== TG 18:0_25:0_18:1 ==

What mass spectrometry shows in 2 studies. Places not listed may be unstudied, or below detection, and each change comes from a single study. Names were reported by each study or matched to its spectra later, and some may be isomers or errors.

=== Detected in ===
* HCT116 spheroids (Homo sapiens)	1 study
* HT-29 spheroids (Homo sapiens)	1 study
* white adipose tissue (Homo sapiens)	1 study